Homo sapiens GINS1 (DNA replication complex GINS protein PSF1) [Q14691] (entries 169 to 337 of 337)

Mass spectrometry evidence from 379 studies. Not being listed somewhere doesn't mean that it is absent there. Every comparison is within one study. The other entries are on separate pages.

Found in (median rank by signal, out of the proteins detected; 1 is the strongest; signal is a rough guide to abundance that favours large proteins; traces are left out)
iPSC-derived neuronal cells | #4500 of 7600 (1 study)
K029A cells | #4200 of 6600 (1 study)
HCCLM3 cells | #3900 of 5800 (1 study)
LNCaP cells | #4200 of 6600 (3 studies, 3800 to 4500)
SH-SY5Y cells | #4600 of 8000 (8 studies, middle half 4200 to 4700)
cancer cell lines | #4300 of 6900 (2 studies, 3900 to 4700)
A549-ACE2 cells (Homo sapiens with Severe acute respiratory syndrome-related coronavirus) | #3900 of 5700 (1 study)
SW480 cells | #4700 of 8200 (4 studies, 2900 to 5100)
fibroblasts | #4600 of 7600 (1 study)
PANC-1 cells | #4900 of 8500 (2 studies, 4300 to 5400)
A549 cells (Homo sapiens with Simian adenovirus Y25 with Severe acute respiratory syndrome coronavirus 2) | #4300 of 6400 (1 study)
brain microvascular endothelial cells | #4300 of 6300 (2 studies, 3300 to 5200)
PC-3 cells | #4700 of 7500 (3 studies, 3600 to 5400)
BT-474 cells | #4800 of 8000 (2 studies, 3600 to 6000)
Huh7 cells (Homo sapiens with MERS coronavirus) | #4500 of 6900 (1 study)
SW620 cells | #4800 of 7900 (1 study)
T-ALL cells | #4700 of 7500 (1 study)
OCI-Ly1 cells | #4900 of 7900 (1 study)
Huh7 cells (Homo sapiens with SARS coronavirus) | #4400 of 6500 (1 study)
SW1463 cells | #5200 of 8600 (1 study)
HT-29 cells | #5100 of 8300 (4 studies, 4600 to 5800)
MM.1S cells | #5100 of 8300 (1 study)
PSN1 cells | #5300 of 8900 (1 study)
MEG-01 cells | #4900 of 7400 (1 study)
WM239A cells | #4900 of 7200 (1 study)
SW1990 cells | #4800 of 7000 (1 study)
cultured cancer cells | #5300 of 8300 (1 study)
brain endothelial cells | #5400 of 8500 (1 study)
KBM-7 cells | #5100 of 7500 (1 study)
glioblastoma cells | #5400 of 8700 (2 studies, 3800 to 7100)
foreskin fibroblasts | #5000 of 7200 (1 study)
U-87 MG cells | #5000 of 7400 (1 study)
BE(2)-C cells | #5100 of 7400 (1 study)
OV81.2 cells | #5000 of 7200 (1 study)
1BR3-hTERT cells | #5200 of 7400 (1 study)
BT-20 cells | #5400 of 8100 (1 study)
head and neck squamous cell carcinoma tumor | #5900 of 9200 (1 study)
SU.86.86 cells | #5500 of 7900 (1 study)
NCI-H660 cells | #6100 of 9500 (1 study)
aortic endothelial cells | #5800 of 8600 (1 study)
HUVEC | #5900 of 8500 (1 study)
D283 Med cells | #6600 of 9600 (1 study)

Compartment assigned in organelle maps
cytosol (UniProt gives nucleus and chromosome) | U2OS cells, Flp-In 293 cells, HEK293 cells, CFBE41o- cells
cytosol, including cytoskeleton (UniProt gives nucleus and chromosome) | HCC827 cells, NCI-H322 cells

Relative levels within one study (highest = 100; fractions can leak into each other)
HCC1937 cells 100, BT-549 cells 75, MDA-MB-453 cells 67, MDA-MB-468 cells 64, down to MDA-MB-231 cells 43
embryoid bodies 100, induced pluripotent stem cells 93, foreskin fibroblasts 30
induced pluripotent stem cells 100, RKO cells 89, HT-29 cells 36
SH-4 cells 100, RPMI-7951 cells 50, SK-MEL-1 cells 45, A375 cells 39, down to G-361 cells 24
induced pluripotent stem cells 100, HUVEC 19
HEK293T cells 100, Jurkat cells 79, CAL-33 cells 42, SK-N-AS cells 36
PH5CH hepatocytes 100, HLE cells 92, HLF cells 58, HuH-1 cells 43, down to PLC/PRF/5 cells 15
Jurkat cells 100, A431 cells 75, BLM cells 70, K562 cells 58, down to MCF7 cells 42
PH5CH-LTm cells 100, PH5CM-LTb1 cells 95, PH5CH cells 74, HLE cells 68, down to PLC/PRF/5 cells 11
fractions of neural stem cells: cytosol 100, whole 83, nucleus 26
fractions of HEK293T cells: whole 100, microsomes 66, REEP5-positive ER membrane vesicles 49

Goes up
22Rv1 prostate cancer cells vs benign RWPE-1 cells, both in MEM — human 22Rv1 prostate cancer cells vs human RWPE-1 benign prostate epithelial cells — 2.7-fold (n=3)
EBV infection (2 days) vs uninfected — primary B cells isolated from human peripheral blood and cultured — 1.6-fold (n=3)
EBV infection (4 days) vs uninfected — primary B cells isolated from human peripheral blood and cultured — 11-fold (n=3)
EBV infection (7 days) vs uninfected — primary B cells isolated from human peripheral blood and cultured — 11-fold (n=3)
EBV infection (14 days) vs uninfected — primary B cells isolated from human peripheral blood and cultured — 8.8-fold (n=3)
EBV infection (28 days) vs uninfected — primary B cells isolated from human peripheral blood and cultured — 8.4-fold (n=3)
BRG1 knockout after 8 months vs early time point — human HCT116 colorectal cancer cells — 1.3-fold (n=2)
MG132 vs DMSO in cysteine-free medium — human HEK293T cells — 2.2-fold (n=4)
10 h (G2) vs 0 h after release from palbociclib arrest — human hTERT-RPE-1 cells synchronised with palbociclib — 1.4-fold (n=2)
15 h (M/early G1) vs 0 h after release from palbociclib arrest — human hTERT-RPE-1 cells synchronised with palbociclib — 1.6-fold (n=2)
iPSC 201B7 vs parental dermal fibroblasts — human induced pluripotent stem cells 201B7 vs human dermal fibroblasts HDF1388 in culture — quantified only in iPSC (n=3)
passage 0 vs day 17 of differentiation — human induced pluripotent stem cells differentiated into keratinocytes in culture — 1.6-fold (n=5)
day 3 vs day 0 of doxycycline-induced NGN3 differentiation — human NGN3-inducible iPSC-derived neurons (NGN3m line) differentiated in culture — 1.9-fold (n=3)
chronic BRAF-inhibitor resistant vs parental, both DMSO-treated — human K029A melanoma cells — 1.7-fold (n=3)
PUM2 siRNA vs non-targeting siRNA — human KGN granulosa tumor cells — 1.5-fold (n=3)
LNCaP prostate cancer cells vs benign RWPE-1 cells, both in MEM — human LNCaP prostate cancer cells vs human RWPE-1 benign prostate epithelial cells — 1.7-fold (n=3)
squamous cell carcinoma vs adenocarcinoma — early-stage non-small cell lung cancer tumours — 1.6-fold (n=32)
large cell carcinoma vs adenocarcinoma — early-stage non-small cell lung cancer tumours — 1.7-fold (n=22)
large cell neuroendocrine carcinoma vs adenocarcinoma — early-stage non-small cell lung cancer tumours — 2.7-fold (n=10)
cisplatin-resistant vs cisplatin-sensitive — human MDA-MB-231 triple-negative breast cancer cells — 1.6-fold (n=3)
5 uM brequinar (7 days) vs DMSO — human PaTu-8902 pancreatic cancer cells — 1.6-fold (n=3)
chemotherapy vs DMSO — human SW620 colorectal adenocarcinoma cells expressing HLA-A*03:01 — 1.5-fold (n=3)
10 µM ALGERNON (72 h) vs untreated — human U251 glioblastoma cells — 1.7-fold (n=3)

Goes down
6 Gy irradiation (48 h) vs untreated, in PBRM1 knockout cells — human 1BR3-hTERT immortalized fibroblasts — 5.1-fold (n=2)
CR-1-31-B (10 nM, 36 h) vs DMSO — human A375 melanoma cells — 1.9-fold (n=4)
gefitinib (48 h) vs untreated, both with control siRNA — human A431 epidermoid carcinoma cells — 1.4-fold (n=3)
influenza A virus infection (18 h) vs mock — human A549 cells — 1.6-fold (n=3)
cisplatin vs dimethylformamide vehicle — human A549 lung carcinoma cells — 1.9-fold (n=5)
TGS1 knockdown vs control shRNA — human acute myeloid leukaemia cells — 1.5-fold (n=3)
20 µM E2 vs untreated — human BT474 breast cancer cells — 1.7-fold (n=4)
cortical organoids (IDMA medium) vs undifferentiated iPSCs — 10-week cortical organoids differentiated from human induced pluripotent stem cells vs human induced pluripotent stem cells (UCLiOO017-A-1 line) — quantified only in iPSC (n=3)
14 days of differentiation (PBS) vs undifferentiated — human neural stem cells differentiated in culture for 14 days vs human neural stem cells in culture — 1.6-fold (n=3)
YRDC knockdown vs control knockdown, both in high threonine medium — human GSC456 glioblastoma stem cells — 1.5-fold (n=4)
gefitinib-resistant HCC827/GR vs parental HCC827 — human HCC827 lung adenocarcinoma cells — 1.9-fold (n=3)
TGFB1 (10 ng/mL, 48 h) vs untreated — human HCCLM3 hepatocellular carcinoma cells — 2-fold (n=3)
miR-34a vs negative control siRNA — human HEK293T cells — 1.4-fold (n=5)
abasic-modified miR-34a vs negative control siRNA — human HEK293T cells — 1.3-fold (n=5)
PHD2 and GSTP1 double knockout vs control — human HT29 colorectal cancer cells — 2.5-fold (n=3)
10 µM DUBTAC A1 (48 h) vs DMSO — human Huh7 cells — 2.1-fold (n=3)
replicative senescent vs proliferative — NP-40-soluble fraction of human IMR90 lung fibroblasts — 2.8-fold (n=4)
replicative senescent vs proliferative, both ATP-supplemented — NP-40-soluble fraction of human IMR90 lung fibroblasts — 2.3-fold (n=4)
replicative senescent vs proliferative — total lysate of human IMR90 lung fibroblasts — 2.4-fold (n=4)
Inflachromene (5 days) vs untreated — proliferative early-passage human IMR90 lung fibroblasts — quantified only in untreated (n=3)
serum starvation (0.01% FBS, 1 day) vs complete medium — proliferative early-passage human IMR90 lung fibroblasts — 8.7-fold (n=3)
hydrogen peroxide (2 h, lysed 24 h later) vs untreated — proliferative early-passage human IMR90 lung fibroblasts — 1.5-fold (n=3)
replicative senescence vs proliferative cells — human IMR90 lung fibroblasts — 1.8-fold (n=4)
replicative senescence vs proliferative — human IMR90 lung fibroblasts — 1.6-fold (n=4)
induced hepatocytes vs iPSCs, both control — induced hepatocytes differentiated from human iPSCs in culture vs human induced pluripotent stem cells — quantified only in iPSC control (n=5)
Ngn2-induced neurons (18 days) vs hiPSCs — human hiPSC-derived Ngn2-induced neurons vs human hiPSCs — 4.6-fold (n=2)
day 6 vs day 0 of neuronal differentiation — H9 human embryonic stem cells differentiating into induced neurons by NGN2 induction — 1.3-fold (n=2)
day 8 vs day 0 of neuronal differentiation — H9 human embryonic stem cells differentiating into induced neurons by NGN2 induction — 1.5-fold (n=2)
day 10 vs day 0 of neuronal differentiation — H9 human embryonic stem cells differentiating into induced neurons by NGN2 induction — 1.6-fold (n=2)
day 12 vs day 0 of neuronal differentiation — H9 human embryonic stem cells differentiating into induced neurons by NGN2 induction — 2-fold (n=2)
day 7 of neuronal induction vs undifferentiated iPSCs — human iPSC-derived cells carrying doxycycline-inducible NGN2, cultured feeder-free — quantified only in iPSC (n=3)
day 14 of neuronal induction vs undifferentiated iPSCs — human iPSC-derived cells carrying doxycycline-inducible NGN2, cultured feeder-free — 3.3-fold (n=3)
day 60 vs day 5 of maturation, wild type — human iPSC-derived cardiomyocytes — quantified only in WT day 5 (n=3)
day 17 of differentiation vs day 0 — human induced pluripotent stem cells differentiated into keratinocytes in culture — 4.2-fold (n=5)
day 7 of neuronal differentiation vs undifferentiated iPSCs — human KOLF2.1J iPSCs differentiated into neurons in culture — 6.5-fold (n=5)
day 10 of neuronal differentiation vs undifferentiated iPSCs — human KOLF2.1J iPSCs differentiated into neurons in culture — 37-fold (n=5)
day 14 of neuronal differentiation vs undifferentiated iPSCs — human KOLF2.1J iPSCs differentiated into neurons in culture — 48-fold (n=5)
day 21 of neuronal differentiation vs undifferentiated iPSCs — human KOLF2.1J iPSCs differentiated into neurons in culture — 18-fold (n=5)
day 28 of neuronal differentiation vs undifferentiated iPSCs — human KOLF2.1J iPSCs differentiated into neurons in culture — 12-fold (n=5)
day 5 vs day 0 of doxycycline-induced NGN3 differentiation — human NGN3-inducible iPSC-derived neurons (NGN3m line) differentiated in culture — quantified only in Day 0 (n=3)
day 5 vs day 3 of doxycycline-induced NGN3 differentiation — human NGN3-inducible iPSC-derived neurons (NGN3m line) differentiated in culture — quantified only in Day 3 (n=3)
day 4 of differentiation vs day 0 iPSCs — human Ff-I01 iPSCs differentiated into hepatocyte-like cells in 2D culture — 1.7-fold (n=2)
day 7 of differentiation vs day 0 iPSCs — human Ff-I01 iPSCs differentiated into hepatocyte-like cells in 2D culture — 3.1-fold (n=3)
day 9 of differentiation vs day 0 iPSCs — human Ff-I01 iPSCs differentiated into hepatocyte-like cells in 2D culture — 3.5-fold (n=3)
day 11 of differentiation vs day 0 iPSCs — human Ff-I01 iPSCs differentiated into hepatocyte-like cells in 2D culture — 5.6-fold (n=3); this study has 3 more such comparisons
pitavastatin (24 h) vs DMSO, in BRAF-inhibitor resistant cells — human K029A melanoma cells — 1.5-fold (n=3)
10 nM R1881 vs ethanol vehicle — human LNCaP cells grown in charcoal-stripped serum medium — 5.1-fold (n=3)
compound T (48 h) vs DMSO — human LNCaP cells — 1.8-fold (n=3)
palbociclib (7 days) vs DMSO, in serum-containing medium — human MDA-MB-231 breast cancer cells — 2.2-fold (n=2)
palbociclib (7 days) vs DMSO, serum-free medium for the last 24 h — human MDA-MB-231 breast cancer cells — 2.1-fold (n=3)
doxycycline-induced CTTN knockdown vs uninduced — Mel-167 circulating melanoma tumor cell line with doxycycline-inducible CTTN shRNA — 2.9-fold (n=3)
palbociclib (24 h) vs DMSO — human MM.1S multiple myeloma cells — 1.4-fold (n=2)
YKL-06-102 (24 h) vs DMSO — human MM.1S multiple myeloma cells — 1.3-fold (n=2)
100 nM crenolanib vs DMSO control — human MOLM-14 acute myeloid leukemia cells — 1.4-fold (n=3)
crenolanib plus HPI-1 combination vs DMSO control — human MOLM-14 acute myeloid leukemia cells — 1.5-fold (n=3)
ALKAL2 with lorlatinib vs ALKAL2 alone, 24 h — human NB1 neuroblastoma cells — 1.3-fold (n=2)
radioresistant OE33R vs parental radiosensitive OE33P — human OE33 oesophageal adenocarcinoma cells — 1.8-fold (n=4)
doxycycline-induced CDS2 knockout vs DMSO vehicle — human OMM2.5 uveal melanoma cells expressing Cas9 with a doxycycline-inducible CDS2 sgRNA — 2.5-fold (n=3)
RMC-7977 (168 h) vs DMSO — human PANC-1 pancreatic cancer cells — 1.9-fold (n=3)
sotorasib (3 days) vs DMSO — human pancreatic ductal adenocarcinoma cells — 1.6-fold (n=3)
sotorasib (5 days) vs DMSO — human pancreatic ductal adenocarcinoma cells — 1.8-fold (n=3)
day 59 duct-like organoids vs day 13 pancreatic progenitors — pancreatic cells differentiated in vitro from human embryonic stem cell line HUES8 — 2.2-fold (n=3)
5 uM brequinar (24 h) vs DMSO — human PaTu-8988T pancreatic cancer cells — 1.4-fold (n=3)
compound T (48 h) vs DMSO — human PC3 cells — 2-fold (n=3)
β-boswellic acid (50 µM, 48 h) vs untreated — human PC-3 prostate cancer cells — 2.7-fold (n=3)
day 3 vs day 0 of neuronal induction, 2D culture — human ReNcell neural stem cells differentiated into neurons — 3.2-fold (n=2)
day 8 vs day 0 of neuronal induction, 2D culture — human ReNcell neural stem cells differentiated into neurons — 6.4-fold (n=2)
day 18 vs day 0 of neuronal induction, 2D culture — human ReNcell neural stem cells differentiated into neurons — 3.8-fold (n=2)
day 3 vs day 0 of neuronal induction, 3D culture — human ReNcell neural stem cells differentiated into neurons — 2.2-fold (n=2)
day 8 vs day 0 of neuronal induction, 3D culture — human ReNcell neural stem cells differentiated into neurons — 2.8-fold (n=2)
retinoic acid then retinoic acid plus TPA in 10% FBS for 6 days vs undifferentiated — human SH-SY5Y neuroblastoma cells — 2.3-fold (n=3)
differentiation for 10 days vs undifferentiated, wild type — human SH-SY5Y neuroblastoma cells — quantified only in WT undifferentiated (n=3)
3D culture vs 2D culture — human SK-HEP-1 hepatocellular carcinoma cells — 1.6-fold (n=4)
Pladienolide B (1.5 nM, 48 h) vs untreated — human SW620 colorectal adenocarcinoma cells — 1.5-fold (n=3)
day 60 vs day 40 — intact dorsal forebrain-enriched telencephalic organoids grown from human H9 embryonic stem cells — 1.6-fold (n=3)
day 90 vs day 60 — intact dorsal forebrain-enriched telencephalic organoids grown from human H9 embryonic stem cells — 1.6-fold (n=3)
40 nM bis-HTE-dd-cGAMP for 18 h vs untreated — human THP-1 monocytic cells — 1.9-fold (n=4)

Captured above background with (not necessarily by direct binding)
split TurboID tau repeat domain proximity labeling vs mock transfection — streptavidin pull-downs of biotinylated proteins from human HEK293T cells — quantified only in split TurboID TauRD (n=6)
StcE E447D pull-down vs unenriched lysate — StcE E447D mucin pull-downs from human K562 leukemia cell lysate vs human K562 leukemia cell lysate — 6.9-fold (n=3)

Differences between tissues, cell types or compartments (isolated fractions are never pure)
fibroblasts vs iPSCs — Homo sapiens — 3-fold lower (n=3)
foreskin fibroblasts vs H9 embryonic stem cells — Homo sapiens — 1.3-fold lower (n=3)
foreskin fibroblasts vs HS980 embryonic stem cells — Homo sapiens — 1.4-fold lower (n=3)
immortalized HCMEC/D3 cells vs primary HBMVEC — Homo sapiens — 1.8-fold higher (n=3)
HCT116 vs HCT15 cells, both with BSA vehicle — Homo sapiens — 1.5-fold lower (n=6)
nuclear fraction vs cytoplasmic fraction — Homo sapiens HEK293F cells — 1.9-fold higher (n=4)
microsomes vs cell lysate — human HEK293T cells expressing cleavable epitope-tagged REEP5 — 1.7-fold lower (n=3)
HepG2 cells vs PH5CH hepatocytes — Homo sapiens — 3.8-fold lower (n=3)
HT-29 cells vs iPSCs — Homo sapiens — 2.7-fold lower (n=3)
HUVECs vs iPSCs — Homo sapiens — 4.8-fold lower (n=3)
nucleus vs whole cell input — human neural stem cells — 3-fold lower (n=4)
nucleus vs cytosol — human neural stem cells — 3.7-fold lower (n=4)